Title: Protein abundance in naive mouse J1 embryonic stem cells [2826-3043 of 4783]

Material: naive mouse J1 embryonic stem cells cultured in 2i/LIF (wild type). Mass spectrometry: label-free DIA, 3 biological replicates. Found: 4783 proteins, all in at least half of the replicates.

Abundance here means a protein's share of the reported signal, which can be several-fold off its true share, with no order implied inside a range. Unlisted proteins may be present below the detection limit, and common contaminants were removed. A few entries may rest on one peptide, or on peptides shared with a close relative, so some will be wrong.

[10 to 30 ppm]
3110009E18Rik
Aamp
Abcf3
Abi1
Abl2
Acsl4
Aip
Alad
Aldh16a1
Ap1g1
Arid3b
Arl1
Arl2
Arl6
Armc10
Atl3
Atp1b3
Atp2a3
Atp2b1
Atp6v1c1
Atpaf1
Auh
Aurkaip1
Bicral
Bpnt2
Bptf
Camsap1
Ccdc6
Ccdc93
Cdk4
Cdk6
Cenpc
Chlsn
Chmp1b1
Chtop
Ciao2b
Cog4
Commd10
Copg2
Cpne3
Cradd
Crip2
Cryz
Cst3
Ctsz
Ctu2
Custos
Cyb5r1
Dcaf8
Ddx10
Ddx41
Ddx50
Dlgap4
Dnaaf10
Dnajc24
E2f4
Ei24
Eif1ad
Eml2
Ep400
Epha4
Ero1a
Esrp1
Fahd1
Fcf1
Fech
Fgd1
Fhl1
Gapvd1
Gcdh
Gclc
Gfpt1
Gm2a
Gne
Gpalpp1
Gsto1
H2ax
Haus3
Hccs
Hibch
Hmox2
Hpdl
Htra2
Igbp1
Incenp
Inip
Iqcb1
Jarid2
Jund
Kif20b
Kif23
Kin
Knl1
Lcmt1
Ltv1
Lyplal1
Mad2l1
Map2k6
Map4k4
Mastl
Med1
Med15
Med29
Mga
Mnat1
Mob1b/Mob1a
Mrpl16
Mrpl19
Mrpl28
Mrpl39
Mrpl44
Mrpl54
Mrpl9
Mrps31
Mtss1
Mvp
Myl12a
Nabp1
Ncaph
Ncln
Ncstn
Ndufs6
Nemf
Nipsnap3b
Nkrf
Nle1
Nr2c2ap
Nubpl
Nudt9
Nup35
Nusap1
Oard1
Paip2b/Paip2
Pald1
Pcgf2
Phip
Pias4
Pih1d1
Pip4k2b
Pml
Pmm1
Polr1e
Ppp1r21
Ppp6c
Prmt3
Prune1
Psmd10
Ptk2
Pus10
Pygb
Qrsl1
Rab14
Rab4a
Rab5b
Rabggta
Racgap1
Ranbp9
Reps1
Rnf114
Rnf40
Rock2
Rras2
Samm50
Sbno1
Sec23b
Sec63
Sephs2
Serpinb1a
Setd2
Sh3bgrl3
Sirt6
Smg5
Snap29
Snx27
Sorl1
Spast
Spice1
Spout1
Sra1
Src
Srek1
Stk38
Stk4
Strn4
Tamm41
Tanc1
Tbc1d15
Tbce
Tfe3
Tfeb
Tfip11
Thada
Tia1
Tjp3
Tollip
Tpmt
Tprkb
Trappc2l
Trir
Ttc33
Ttc39b
Ube2o
Unc45a
Use1
Usp28
Vps52
Wapl
Wnk1
Yap1
Yeats2
Ylpm1
Ythdf1
Zc3h13
Zc3h7b
Zfp36l2
Zfpl1
Zmat3
Zwilch